# mcw, SD01558p in Drosophila melanogaster [Q8T9G7]

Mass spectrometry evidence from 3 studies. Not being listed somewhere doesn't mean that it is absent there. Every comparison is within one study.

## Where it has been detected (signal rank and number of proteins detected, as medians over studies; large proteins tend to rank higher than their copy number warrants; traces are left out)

  testis | no. 2800 of 5700 (1 study)
  prepupa | no. 4200 of 6900 (1 study)

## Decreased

  POLγ exonuclease-deficient mtDNA mutator vs tamas wild-type control — fat body of third instar Drosophila melanogaster larvae — 1.8x (n=4)